## Atxn7l3b (Ataxin-7-like protein 3B) in Mus musculus

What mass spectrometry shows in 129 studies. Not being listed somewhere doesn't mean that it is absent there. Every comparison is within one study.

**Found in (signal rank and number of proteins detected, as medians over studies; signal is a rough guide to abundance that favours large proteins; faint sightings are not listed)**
- pancreatic cancer cells | no. 1400 of 7100 (1 study)
- pancreatic epithelial cells | no. 1600 of 5400 (1 study)
- calvarial osteoblasts | no. 1700 of 4800 (1 study)
- mammary tumor cells | no. 1300 of 2700 (1 study)
- neocortex | no. 1900 of 5100 (1 study)
- reticulocytes | no. 1200 of 1900 (1 study)
- hepatoma cells | no. 2600 of 8600 (1 study)
- pancreatic cancer organoids | no. 2000 of 5100 (1 study)
- embryonic cerebral cortex | no. 2300 of 6200 (2 studies, 1900 to 2600)
- embryonic fibroblasts | no. 2500 of 6700 (13 studies, middle half 1700 to 4500)
- cortical neurons | no. 2400 of 5800 (2 studies, 1300 to 3400)
- Hepa 1-6 cells | no. 2500 of 6100 (2 studies, 550 to 4400)
- peritoneal macrophages | no. 2700 of 6800 (1 study)
- mast cells | no. 2700 of 6600 (1 study)
- hematopoietic progenitor cells | no. 2800 of 6600 (1 study)
- intestine | no. 3000 of 7800 (2 studies, 2200 to 3900)
- ovary | no. 3100 of 7900 (1 study)
- jejunum | no. 2900 of 6700 (2 studies, 1600 to 4100)
- primary myoblasts | no. 2800 of 6000 (1 study)
- kidney | no. 2900 of 6700 (6 studies, 2000 to 4700)
- somites | no. 3100 of 7500 (1 study)
- astrocytes | no. 2900 of 6200 (1 study)
- liver | no. 2900 of 6100 (20 studies, middle half 2500 to 3500)
- IMG microglial cells | no. 3400 of 8100 (1 study)
- primary hepatocytes | no. 2700 of 4900 (2 studies, 2400 to 2900)
- neuroblastoma tumor | no. 3400 of 8200 (2 studies, 2600 to 4300)
- preCFU-E bone marrow progenitors | no. 2600 of 4400 (1 study)
- posterior presomitic mesoderm | no. 3400 of 7400 (1 study)
- AML12 cells | no. 2500 of 4100 (3 studies, 2300 to 3700)
- retinal progenitor cells | no. 2800 of 4700 (1 study)
- anterior presomitic mesoderm | no. 3500 of 7500 (1 study)
- iKras PDAC cells | no. 2900 of 5100 (1 study)
- round spermatids | no. 3200 of 6100 (2 studies, 1700 to 4700)
- CD8+ T cells | no. 3500 of 7100 (3 studies, 3000 to 4300)
- cardiac outflow tract | no. 3300 of 6200 (1 study)
- paw skin | no. 3500 of 6900 (2 studies, 3100 to 4000)
- muscle stem cells | no. 3500 of 6900 (1 study)
- blood progenitor cells | no. 4000 of 8300 (1 study)
- thymus | no. 4000 of 8000 (1 study)
- pericytes | no. 3200 of 5000 (1 study)
- colon | no. 4300 of 9400 (2 studies, 3200 to 5500)
- spinal cord stem cell cultures | no. 3900 of 7700 (1 study)
- fibroblasts | no. 4000 of 7900 (1 study)
- pluripotent stem cells | no. 3800 of 7000 (1 study)
- Th2 cells | no. 3800 of 7200 (1 study)
- sciatic nerve | no. 3600 of 6400 (3 studies, 2800 to 4300)
- mini-oocytes | no. 3600 of 6000 (1 study)
- MutuDC cells | no. 3700 of 6400 (1 study)
- spleen | no. 4200 of 8200 (4 studies, 2900 to 5800)
- brain | no. 4200 of 8100 (4 studies, 3700 to 5200)
- T cells | no. 4000 of 7400 (1 study)
- pancreas | no. 4100 of 7400 (2 studies, 2800 to 5300)
- gonadal white adipocytes | no. 4100 of 7600 (1 study)
- retina | no. 3600 of 5800 (1 study)
- skin fibroblasts | no. 3500 of 5400 (1 study)
- NIH-3T3 cells | no. 3600 of 5400 (2 studies, 2700 to 4500)
- embryonic stem cells | no. 3900 of 5900 (6 studies, 2000 to 4900)
- spinal cord neural stem cells | no. 3700 of 5400 (1 study)
- brain endothelial cells | no. 3800 of 5500 (1 study)
- hippocampus | no. 4100 of 6600 (4 studies, 3700 to 5200)
- CD4+ T cells | no. 3800 of 5600 (1 study)
- testis | no. 5000 of 9500 (2 studies, 4800 to 5200)
- Ba/F3 cells | no. 3900 of 5700 (1 study)
- kidney tubules | no. 4200 of 6600 (1 study)
- splenic red pulp macrophages | no. 4200 of 6400 (1 study)
- cerebral cortex | no. 4400 of 6800 (1 study)
- lung | no. 5000 of 8400 (5 studies, 3300 to 6200)
- microglia | no. 4900 of 8000 (2 studies, 3800 to 6100)
- intestinal epithelial cells | no. 4900 of 7300 (1 study)
- MIN6 cells | no. 5600 of 8300 (1 study)
- glomeruli | no. 6400 of 9700 (1 study)

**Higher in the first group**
- activated vs naive — primary B cells from mouse lymph nodes — quantified only in Activated control (n=3)
- Kdm5b knockout pool vs wild type, both with 50 mM ethanol for 24 h — immortalized adult-derived mouse microglial (IMG) cells — 1.5× (n=3)
- high-fat diet-induced obesity vs chow-fed control — inguinal white adipose tissue of adult male C57BL/6J mice — 3.2× (n=5)
- C26 tumour-bearing cachexia vs PBS control, both vehicle-treated — liver of adult male CD2F1 mice — 1.9× (n=4)

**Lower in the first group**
- TLR9 ligand added vs none, in wild-type B cells stimulated with anti-IgM and anti-CD40 — splenic CD23+ B cells from mice, purified and stimulated in vitro — 1.3× (n=4)
- TLR9 ligand added vs none, in Rock1 knockout B cells stimulated with anti-IgM and anti-CD40 — splenic CD23+ B cells from mice, purified and stimulated in vitro — 1.5× (n=4)
- 4 weeks vs 1 week of age — brain of C57BL/6J mice — 2.4× (n=9)
- 4 weeks vs 1 week of age — kidney of C57BL/6J mice — 1.8× (n=10)
- CDAHFD vs regular chow — liver of mice — 1.6× (n=6)
- 4 weeks vs 1 week of age — liver of C57BL/6J mice — 1.6× (n=10)
- postnatal day 15 vs day 10 — oocytes isolated from mouse ovaries — quantified only in P10 (n=6)
- round spermatids vs late diplotene spermatocytes — sorted male germ cells from mouse testis — 1.9× (n=3)
- 4 weeks vs 1 week of age — spleen of C57BL/6J mice — 2.5× (n=10)
- 8 weeks vs 4 weeks of age — spleen of C57BL/6J mice — 1.6× (n=10)
- hypoxia vs normoxia, wild type — murine T cells — 1.7× (n=4)

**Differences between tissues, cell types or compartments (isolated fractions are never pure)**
- nucleus vs whole cell input — mouse neural stem cells — 1.8× lower (n=4)

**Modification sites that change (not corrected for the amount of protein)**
- S92 phosphorylation (Q3UD01): quizartinib (24 h) vs untreated — mouse Ba/F3 cells expressing FLT3-ITD with the insertion in the juxtamembrane domain — 1.8× lower (n=4)
- Y45 phosphotyrosine (Q3UD01): Fgfr2 lacking exon 18 vs full-length Fgfr2 — mouse NMuMG mammary epithelial cells stably expressing the indicated construct — 2.5× higher (n=3)